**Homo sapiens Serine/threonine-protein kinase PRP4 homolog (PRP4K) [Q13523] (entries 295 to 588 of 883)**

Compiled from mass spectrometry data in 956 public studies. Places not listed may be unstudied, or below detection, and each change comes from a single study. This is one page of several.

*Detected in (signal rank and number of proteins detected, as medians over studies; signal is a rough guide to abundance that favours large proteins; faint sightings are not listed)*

PEO1 cells — rank 2200 of 6300 (1 study)
PL-21 cells — rank 2100 of 5700 (1 study)
AGS cells — rank 2000 of 5300 (3 studies, 1900 to 2500)
BT40 cells — rank 1900 of 4600 (1 study)
22Rv1 cells — rank 2200 of 6000 (5 studies, 1400 to 3200)
articular chondrocytes — rank 2400 of 7200 (1 study)
HK-2 cells (Homo sapiens with Severe acute respiratory syndrome coronavirus 2) — rank 1900 of 4300 (1 study)
THP-1 cells (Homo sapiens with Semliki Forest virus) — rank 2000 of 4900 (1 study)
HFF-1 cells (Homo sapiens with Human betaherpesvirus 5) — rank 2000 of 5100 (1 study)
451Lu cells — rank 1800 of 4000 (1 study)
WM-266-4 cells — rank 1400 of 2500 (1 study)
RCC4 cells — rank 2300 of 6300 (1 study)
organotypic epidermis — rank 2300 of 6700 (1 study)
SW480 cells — rank 2500 of 7400 (6 studies, 960 to 4700)
induced neurons — rank 2300 of 6700 (4 studies, 1600 to 2700)
iPS cells — rank 1800 of 3800 (4 studies, 1200 to 3000)
transplanted colon organoids — rank 2000 of 4700 (1 study)
HSC-6 cells — rank 1600 of 3200 (1 study)
hematopoietic stem cells — rank 1700 of 3500 (1 study)
DAOY cells — rank 2200 of 5900 (2 studies, 1800 to 2700)
U251 cells — rank 2100 of 5400 (3 studies, 2000 to 3300)
urothelial tumoroids — rank 1800 of 3800 (1 study)
H460 cells — rank 2000 of 4800 (2 studies)
GAMG cells — rank 2400 of 7000 (2 studies, 2400 to 2500)
breast tumor — rank 2000 of 4700 (4 studies, 1800 to 2400)
triple-negative breast cancer cells — rank 1400 of 2300 (1 study)
MM6 cells — rank 2200 of 5900 (1 study)
pleura — rank 2200 of 5500 (1 study)
ME-1 cells — rank 2200 of 5800 (1 study)
HT-29 cells — rank 2500 of 7100 (6 studies, 1100 to 3200)
HPAC cells — rank 2300 of 6100 (1 study)
HEL92.1.7 cells — rank 2200 of 5800 (1 study)
MKN cells — rank 1400 of 2200 (1 study)
AsPC-1 cells — rank 2200 of 5300 (2 studies, 2000 to 2400)
A549-ACE2 cells (Homo sapiens with Severe acute respiratory syndrome coronavirus 2) — rank 2200 of 5700 (3 studies, 1200 to 2800)
RERF-LC-KJ cells — rank 1700 of 3300 (1 study)
Expi293F cells — rank 1700 of 3400 (1 study)
A-498 cells — rank 2600 of 7400 (1 study)
NLF cells — rank 1800 of 3600 (1 study)
urothelial tumor cells — rank 1800 of 3700 (1 study)
SK-N-BE(2) cells (Homo sapiens with Human alphaherpesvirus 3) — rank 2200 of 5600 (1 study)
leukemic stem/progenitor cells — rank 2600 of 7800 (1 study)
NCI-H2030 cells — rank 2200 of 5600 (2 studies, 1800 to 2700)
differentiated neurons — rank 1700 of 3200 (1 study)
low-density neutrophils — rank 1700 of 3200 (1 study)
N/TERT keratinocytes — rank 2100 of 4700 (1 study)
vertebra bone marrow — rank 2200 of 5400 (1 study)
SK-OV-3 cells — rank 2000 of 4400 (2 studies, 1900 to 2100)
SK-N-SH cells (Homo sapiens with West Nile virus) — rank 1700 of 3200 (1 study)
SUP-T1 cells — rank 1700 of 3100 (1 study)
RS4;11 cells — rank 2300 of 5800 (1 study)
SK-N-SH cells (Homo sapiens with Japanese encephalitis virus) — rank 1700 of 3200 (1 study)
SK-MEL-239 cells — rank 2100 of 4700 (1 study)
bladder cancer cell lines — rank 2100 of 4900 (1 study)
H1688 cells — rank 1400 of 2200 (1 study)
OCI-AML5 cells — rank 2300 of 5900 (1 study)
SK-N-SH cells — rank 1700 of 3300 (1 study)
NB1 cells — rank 2800 of 8300 (2 studies, 2700 to 2800)
Burkitt lymphoma tumor — rank 2100 of 4900 (1 study)
A549-ACE2 cells — rank 2300 of 5700 (3 studies, 1300 to 2800)
pluripotent stem cell-derived neurons — rank 2000 of 4100 (1 study)
Huh7 cells — rank 2600 of 7400 (9 studies, middle half 2000 to 2900)
UPMM3 cells — rank 1700 of 3200 (1 study)
ventricular zone — rank 1600 of 2600 (1 study)
kidney organoids — rank 1900 of 3800 (2 studies, 1700 to 2100)
LM3 cells — rank 2200 of 5300 (1 study)
KG-1a cells — rank 2400 of 6000 (1 study)
OCI-AML2 cells — rank 2200 of 5200 (2 studies, 2100 to 2400)
pluripotent stem cells — rank 2300 of 5600 (1 study)
iPSC-derived endothelial cells — rank 2500 of 6700 (1 study)
spleen — rank 1800 of 3200 (1 study)
SW48 cells — rank 1800 of 3400 (1 study)
OVCAR-8 cells — rank 2500 of 6300 (2 studies, 1600 to 3400)
CD8+ T cells — rank 1600 of 2800 (2 studies, 1500 to 1800)
iPSC-derived cardiomyocyte differentiation culture — rank 2100 of 4400 (1 study)
OCI cells — rank 1700 of 2900 (1 study)
HUVEC — rank 2700 of 7500 (4 studies, 1800 to 3000)
iPSC-derived cortical neurons — rank 2400 of 5500 (2 studies, 2300 to 2400)
BEAS-2B cells — rank 2300 of 5200 (2 studies, 1700 to 2900)
pancreatic tumor — rank 2900 of 8200 (2 studies, 2700 to 3100)
placental villi — rank 1800 of 3200 (1 study)
prostate cancer organoids — rank 2700 of 7100 (1 study)
prostate cancer cells — rank 2900 of 8400 (2 studies, 2900 to 3000)
valve interstitial cells — rank 2800 of 7600 (1 study)
LS174T cells — rank 2500 of 6000 (1 study)
OKF6/TERT1 cells — rank 2100 of 4100 (1 study)
HCT-15 cells — rank 2500 of 5900 (2 studies, 1600 to 3400)
pancreas — rank 2600 of 6200 (3 studies, 1600 to 2800)
nasal mucosa — rank 2100 of 4000 (1 study)
oral squamous cell carcinoma — rank 2200 of 4600 (1 study)
HMy2.C1R cells — rank 2900 of 7700 (1 study)
Calu-3 cells — rank 2800 of 7400 (2 studies, 1800 to 3800)
LGG275 astrocytoma cells — rank 2400 of 5300 (1 study)
SIG-M5 cells — rank 2500 of 5800 (1 study)
Panc 10.05 cells — rank 2400 of 5500 (1 study)
CD8+ T cell clones — rank 1700 of 2800 (1 study)
telencephalic organoids — rank 2500 of 5900 (1 study)
intestinal epithelial cell monolayers — rank 2400 of 5500 (1 study)
ovarian tumor — rank 2800 of 7300 (3 studies, 2200 to 3200)
CHLA-266 cells — rank 1700 of 2700 (1 study)
umbilical vein endothelial cells — rank 2500 of 5600 (4 studies, 2000 to 3100)
neuroepithelial stem cells — rank 1900 of 3200 (1 study)
C3A cells — rank 1900 of 3400 (1 study)
synovial membrane — rank 2800 of 7000 (1 study)
A2780 cells — rank 2900 of 7600 (2 studies, 2600 to 3200)
cortical plate — rank 1700 of 2600 (1 study)
MOLM-13 cells — rank 2500 of 5800 (3 studies, 2200 to 2800)
ML-2 cells — rank 2500 of 5800 (1 study)
activated CD4+ T cells — rank 2000 of 3400 (1 study)
neuroblastoma cells — rank 2100 of 3800 (1 study)
HPNE cells — rank 2400 of 4900 (1 study)
coronary artery endothelial cells — rank 2300 of 4700 (3 studies, 2000 to 3100)
exocrine pancreas — rank 2600 of 5800 (2 studies, 1900 to 3200)
DLD-1 cells — rank 2500 of 5600 (6 studies, 1300 to 2900)
colorectal tumor — rank 2400 of 5100 (4 studies, 1900 to 3600)
Mono-Mac-6 cells — rank 2600 of 6000 (1 study)
NT2-D1 cells — rank 2400 of 4800 (1 study)
A1847 cells — rank 2300 of 4400 (1 study)
VL-17A cells — rank 2700 of 6100 (1 study)
frontal lobe — rank 1900 of 3000 (1 study)
cortical organoids — rank 2500 of 5500 (2 studies, 1500 to 3500)
NCI-H292 cells — rank 2600 of 6000 (1 study)
HBEC3-KT cells — rank 2300 of 4600 (1 study)
SW1463 cells — rank 3200 of 8600 (1 study)
induced regulatory T cells — rank 2000 of 3500 (1 study)
SCC-25 cells — rank 2000 of 3300 (1 study)
92-1 cells — rank 1900 of 2900 (1 study)
patient-derived tumoroids — rank 2800 of 6600 (1 study)
lung — rank 3000 of 7300 (4 studies, 2100 to 3500)
aortic endothelial cells — rank 3200 of 8600 (1 study)
U2OS cells — rank 2800 of 6500 (14 studies, middle half 1500 to 3300)
endometrium — rank 2200 of 4000 (1 study)
KGN cells — rank 2200 of 4100 (3 studies, 1800 to 2300)
dermal lymphatic endothelial cells — rank 2400 of 4600 (1 study)
skull bone marrow — rank 2300 of 4300 (1 study)
kidney endothelial cells — rank 3200 of 8500 (1 study)
KM12C cells — rank 2900 of 6800 (1 study)
lung tumor — rank 2700 of 5800 (2 studies, 2600 to 2700)
placenta barrier model — rank 3000 of 7000 (1 study)
dermal fibroblasts — rank 2700 of 5900 (5 studies, 1300 to 3600)
RD cells (Homo sapiens with Enterovirus A71) — rank 1800 of 2600 (1 study)
dental pulp stem cells — rank 2300 of 4400 (1 study)
BeWo b30 cells — rank 2300 of 4000 (1 study)
skin tumor — rank 2900 of 6500 (1 study)
colon goblet cells — rank 2900 of 6800 (1 study)
imBMEP-A cells — rank 2100 of 3500 (1 study)
keratinocytes — rank 2300 of 4200 (4 studies, 1900 to 3200)
MEG-01 cells — rank 3100 of 7300 (2 studies, 2600 to 3500)
RD cells — rank 3100 of 7700 (2 studies, 2400 to 3900)
H1944 cells — rank 1800 of 2700 (1 study)
SKM-1 cells — rank 2800 of 6000 (1 study)
pelvis bone marrow — rank 2700 of 5500 (1 study)
dermal microvascular endothelial cells — rank 2900 of 6700 (2 studies, 1400 to 4500)
brain endothelial cells — rank 3300 of 8500 (1 study)
exocrine pancreas parenchyma — rank 2800 of 5900 (1 study)
esophagus — rank 2800 of 5800 (3 studies, 1300 to 3100)
chronic lymphocytic leukemia cells — rank 2300 of 4000 (2 studies, 1600 to 3000)
iPSC-derived macrophages — rank 3100 of 7200 (2 studies, 2700 to 3400)
honeycomb cyst airway — rank 2200 of 3500 (1 study)
lung endothelial cells — rank 3400 of 8500 (1 study)
mammary epithelial and breast cancer cell lines — rank 2400 of 4300 (1 study)
EA.hy926 cells — rank 3200 of 7900 (2 studies, 2600 to 3800)
HPAF-II cells — rank 2600 of 4900 (1 study)
skin fibroblasts — rank 2800 of 5700 (3 studies, 2700 to 2800)
patient-derived glioblastoma cells — rank 2300 of 4100 (1 study)
epidermal keratinocytes — rank 2100 of 3400 (2 studies, 1900 to 2400)
kidney — rank 2300 of 3900 (3 studies, 1700 to 3800)
SK-N-BE(2) cells — rank 3000 of 6600 (2 studies, 2100 to 3800)
tonsil — rank 2600 of 5000 (1 study)
conventional CD4+ T cells — rank 2000 of 3000 (1 study)
brain organoids (Homo sapiens with Oropouche virus) — rank 2700 of 5200 (1 study)
PLB-985 cells — rank 2900 of 5900 (1 study)
myotubes — rank 2600 of 4800 (1 study)
microglia — rank 3200 of 7200 (1 study)
regulatory T cells — rank 2100 of 3100 (1 study)
liver sinusoidal endothelial cells — rank 3100 of 6800 (1 study)
cardiac endothelial cells — rank 3400 of 8400 (1 study)
placental villi (Homo sapiens with Zika virus) — rank 2100 of 3200 (1 study)
iPSC-derived midbrain progenitor cells — rank 3100 of 6700 (1 study)
bone marrow mesenchymal stem cells — rank 2800 of 5500 (2 studies, 1300 to 4300)
skeletal muscle — rank 2700 of 5100 (1 study)
SD-1 cells — rank 2900 of 5700 (1 study)
enteroids — rank 3000 of 6300 (1 study)
A549-ACE2 cells (Homo sapiens with Severe acute respiratory syndrome-related coronavirus) — rank 2900 of 5700 (1 study)
luminal progenitor cells — rank 2900 of 5800 (1 study)
UPMM2 cells — rank 2100 of 3000 (1 study)
A431/CCKBR cells — rank 2300 of 3500 (1 study)
ERα-CALUX cells — rank 2600 of 4700 (1 study)
H4 neuroglioma cells — rank 2300 of 3500 (1 study)
colon — rank 2600 of 4400 (3 studies, 2300 to 3400)
BE(2)-C cells — rank 3300 of 7400 (1 study)
vertebra — rank 2900 of 5700 (1 study)
OE33 cells — rank 2600 of 4600 (2 studies, 2200 to 3000)
SK-N-BE(2)-C cells — rank 2700 of 4700 (1 study)
Capan-2 cells — rank 2700 of 4900 (1 study)
choroid plexus organoids — rank 3100 of 6300 (1 study)
Huh7 xenograft tumor (Homo sapiens with Mus musculus) — rank 2600 of 4400 (1 study)
blood outgrowth endothelial cells — rank 3600 of 8300 (1 study)
pancreatic stellate cells — rank 2600 of 4200 (1 study)
osteosarcoma cells — rank 3400 of 7100 (1 study)
liver endothelial cells — rank 3700 of 8400 (1 study)
KM12SM cells — rank 3300 of 6700 (1 study)
iPSC-derived dopaminergic neurons — rank 3800 of 8800 (1 study)
QH cells — rank 2400 of 3500 (1 study)
limbal epithelial stem cells — rank 2600 of 4100 (1 study)
neutrophils — rank 2600 of 4100 (2 studies, 2200 to 3000)
pancreatic duct-like organoids — rank 2700 of 4200 (1 study)
blood neutrophils — rank 2700 of 4400 (4 studies, 1800 to 3000)
giant cell tumor of bone cells — rank 3500 of 7000 (1 study)
pancreatic islets — rank 3200 of 5800 (2 studies, 2800 to 3500)
craniopharyngioma — rank 2500 of 3600 (1 study)
nasal epithelium ALI culture (Homo sapiens with Severe acute respiratory syndrome coronavirus 2) — rank 2700 of 4300 (1 study)
endothelial colony forming cells — rank 3800 of 8300 (1 study)
liver metastasis — rank 3500 of 7000 (1 study)
H1299 cells — rank 3600 of 7300 (3 studies, 1700 to 5100)
hepatic stellate cells — rank 3400 of 6400 (1 study)
DU145 cells — rank 3300 of 6200 (2 studies, 3200 to 3500)
SNU-387 cells — rank 3400 of 6300 (2 studies, 2900 to 3800)
prefrontal cortex — rank 3900 of 8500 (1 study)
AC16 cells — rank 3400 of 6500 (2 studies, 3100 to 3700)
naive pluripotent stem cells — rank 2800 of 4300 (1 study)
Huh7 cells (Homo sapiens with MERS coronavirus) — rank 3500 of 6900 (1 study)
mature monocyte-derived dendritic cells (Homo sapiens with human herpesvirus 1) — rank 2600 of 3800 (1 study)
HepAD38 cells — rank 2800 of 4400 (1 study)
nasal epithelium ALI culture — rank 2800 of 4300 (1 study)
liver spheroids — rank 3300 of 5900 (1 study)
urinary bladder — rank 2900 of 4600 (1 study)
right atrium — rank 3200 of 5300 (1 study)
thyroid gland — rank 2800 of 4000 (1 study)
cholangiocytes — rank 3800 of 7500 (1 study)
pancreatic stroma — rank 3200 of 5300 (1 study)
brain — rank 3300 of 5500 (2 studies, 2800 to 3700)
hCMEC/D3 cells — rank 3300 of 5500 (2 studies, 1900 to 4600)
HEL cells — rank 3300 of 5500 (1 study)
pelvis — rank 3300 of 5400 (1 study)
trophoblast stem cells — rank 3200 of 5200 (2 studies, 2500 to 3900)
SCaBER cells — rank 3300 of 5400 (1 study)
jejunal enterocytes — rank 3500 of 6200 (1 study)
midbrain organoids — rank 3600 of 6300 (1 study)
skin — rank 3300 of 5300 (2 studies, 3100 to 3500)
CD4+ CAR-T cells — rank 3200 of 5100 (1 study)
SK-MEL-2 cells — rank 3700 of 6600 (1 study)
liver — rank 3300 of 5100 (7 studies, 2000 to 4900)
blastocyst — rank 3500 of 5800 (1 study)
Huh7 cells (Homo sapiens with SARS coronavirus) — rank 3700 of 6500 (1 study)
aortic smooth muscle cells — rank 3400 of 5300 (1 study)
bone marrow mesenchymal stromal cells — rank 3500 of 5800 (1 study)
induced hepatocytes — rank 3600 of 5900 (1 study)
anterior lens capsule — rank 3500 of 5500 (1 study)
skull — rank 3400 of 5100 (1 study)
osteoblasts — rank 4000 of 7100 (1 study)
left atrium — rank 3500 of 5300 (1 study)
IMR-90 cells — rank 4100 of 7500 (1 study)
cerebral cortex — rank 3600 of 5600 (1 study)
synovial fibroblasts — rank 3700 of 6000 (1 study)
hepatocytes — rank 3500 of 5200 (1 study)
granulosa cells — rank 3500 of 5200 (2 studies, 3000 to 3900)
LS1034 cells — rank 4300 of 7900 (1 study)
iPSC-derived midbrain dopaminergic neurons — rank 4000 of 6800 (2 studies, 3900 to 4200)
EBC-1 cells — rank 4100 of 7100 (1 study)
metastatic pancreatic ductal adenocarcinoma tumor — rank 4200 of 7000 (1 study)
iPSC-derived myoblasts — rank 3800 of 5700 (1 study)
differentiated neural progenitor cells — rank 4100 of 5900 (1 study)
left ventricle — rank 4100 of 6100 (2 studies, 3400 to 4900)
jejunal enteroids — rank 4400 of 6700 (1 study)
LPS141 cells — rank 4500 of 6600 (1 study)

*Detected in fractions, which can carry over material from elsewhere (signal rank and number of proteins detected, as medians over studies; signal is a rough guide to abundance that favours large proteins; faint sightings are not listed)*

KU812 cells, RNA-binding proteome — rank 110 of 1400 (1 study)
HEK293 cells, chromatin — rank 230 of 4500 (1 study)
H1299 cells, nuclear inclusions — rank 210 of 3300 (1 study)
RPE1 cells, chromatin — rank 250 of 4600 (1 study)
PC-3 cells, membranes — rank 330 of 4600 (1 study)
fibroblasts, nucleus (Homo sapiens with Murine respirovirus) — rank 430 of 6600 (1 study)
fibroblasts, nucleus — rank 450 of 6600 (1 study)
Huh7 cells, nucleus — rank 370 of 4200 (1 study)
REH cells, nucleus — rank 230 of 1400 (1 study)
HF-TERT fibroblasts, cell surface (Homo sapiens with human cytomegalovirus) — rank 320 of 1700 (1 study)
KBM-7 cells, chromatin — rank 450 of 3200 (1 study)
HCT116 cells, nucleus — rank 430 of 2700 (3 studies, 420 to 1300)
HEK293 cells, nucleoplasm — rank 490 of 3400 (1 study)
HAP1 cells, nucleus — rank 430 of 2400 (1 study)
HEK293 cells, nucleus — rank 310 of 1200 (1 study)
HEK293F cells, nucleus — rank 690 of 5100 (1 study)
Jurkat cells, nucleus — rank 430 of 1900 (1 study)
HEK293 cells, Sarkosyl-soluble fraction — rank 580 of 3300 (1 study)
MDA-MB-231 cells, nucleus — rank 710 of 4600 (1 study)
pancreatic cancer cell lines, culture medium — rank 810 of 4100 (1 study)
HEK293T cells, extracellular vesicles — rank 820 of 4200 (1 study)
colorectal cancer cell lines, culture medium — rank 930 of 4100 (1 study)
K562 cells, NP-40-soluble fraction — rank 1100 of 5400 (1 study)
lung cancer cell lines, culture medium — rank 970 of 4100 (1 study)
U2OS cells, chromatin — rank 920 of 3600 (2 studies, 720 to 1100)
naive pluripotent stem cells, chromatin — rank 1200 of 5600 (1 study)
RPMI 8226 cells, cell surface — rank 970 of 3400 (1 study)
cancer-associated fibroblasts, culture medium — rank 1100 of 4100 (1 study)